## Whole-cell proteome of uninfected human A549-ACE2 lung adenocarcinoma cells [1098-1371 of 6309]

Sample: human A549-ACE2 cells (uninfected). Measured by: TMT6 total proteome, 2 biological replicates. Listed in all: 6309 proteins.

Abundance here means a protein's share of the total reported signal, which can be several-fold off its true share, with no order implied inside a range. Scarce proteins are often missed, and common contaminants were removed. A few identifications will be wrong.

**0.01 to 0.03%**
ACBD3; ACE2; ACSL3; ACTL6A; ADAM10; ADK; AKAP13; ANAPC1; ANKFY1; ANKLE2; AP1G1.
AP1M1; AP2A2; APEX1; ARFIP1; ARPC5; ATP13A1; ATP5IF1; ATP6V1E1; BAG2; BAZ1A; BICC1.
BICD2; BLVRA; BOP1; CAPG; CAV1; CBX5; CCDC124; CCDC47; CCDC88A; CD63; CDK1.
CDK12; CEP170; CETN2; CFL2; CHERP; CHMP1A; CHMP1B; CHMP2A; COPS4; COTL1; CPNE3.
CSGALNACT1; CTNNBL1; CTPS2; CUL5; CYRIB; DBNL; DDX39B; DDX41; DDX50; DHX37; DIP2B.
DIS3; DNAJA1; DNAJB1; DNAJB12; DNAJC3; DNAJC9; DNM2; DNTTIP2; DOCK7; DYNC1LI2; EEF1E1.
EFHD2; EGFR; EHBP1L1; EHD2; EIF3J; EPS15L1; ERBIN; ERP29; ESD; ESF1; FAM91A1.
FANCI; FECH; FERMT2; FXR1; G3BP2; GALNT7; GBA; GGT1; GHITM; GLRX3; GNA13.
GNL2; GRHPR; GRSF1; GSPT1; GTF2F1; H1-3; HBS1L; HDGFL2; HIP1; HM13; HMBS.
HSPA14; HSPBP1; IDH3A; ITGA6; ITSN2; KIF15; KLC2; KPNA1; KPNA6; LACTB; LACTB2.
LAP3; LARP4; LIG1; MAD1L1; MAD2L1; MANF; MCCC2; ME2; METAP2; MIA2; MID1.
MPRIP; MRPL1; MRPL11; MRPL19; MRPL38; MRPL39; MRPS2; MRPS27; MSI2; MT-CO2; MTHFD2.
MUC5B; MYH10; MYH14; MYO15B; MYO1E; NAA10; NAE1; NANS; NBN; NCAPD2; NCAPH.
NCLN; NDUFS2; NDUFS3; NIFK; NIT2; NOC2L; NOL6; NOP56; NUDCD1; NUDT5; NUP85.
NXF1; OAT; OCRL; OXA1L; P4HA1; PAFAH1B1; PAIP1; PALS2; PAPSS1; PBK; PCBP1.
PCCA; PCK2; PDCD10; PDLIM5; PDPR; PDXDC1; PEBP1; PECR; PEPD; PES1; PFKM.
PHGDH; PIK3C2A; PLA2G4A; PLEKHA6; POLDIP2; POLDIP3; POLR1A; POLR1B; POLR3A; POP1; PPA1.
PPP1R10; PPP6R3; PREP; PRP4K; PRRC1; PSMA5; PSMD5; PSME4; PTCD3; PTGES2; PTGFRN.
PUS7; PVR; RAB1B; RAB34; RAB3GAP1; RAB3GAP2; RANBP1; RBBP6; RBM12; RBM12B; RBM17.
RBM34; REEP5; RELA; REXO4; RFC1; RHEB; RNMT; RPL28; RPL34; RPL37; RPS25.
RPS6KA3; RPS7; RRP1; RTRAF; SCAMP3; SCARB2; SDCBP; SDF4; SEC24C; SEC61B; SEC63.
SF1; SIN3A; SKIC3; SLC25A13; SNRPA; SPECC1; SRPRA; SRRM1; SSRP1; STRN; SUCLG1.
SUGT1; SUSD2; TACC1; TBCB; TBL2; TFG; TGOLN2; THOC1; TM9SF3; TMED7; TMX1.
TNPO1; TPX2; TRRAP; TSG101; TSNAX; TYMS; UBE2L3; UBE2M; UBE3A; UBR5; UCHL5.
UFL1; USP47; VPS26A; WDR12; WDR18; WDR3; WDR44; XAB2; YWHAB; ZC3H13.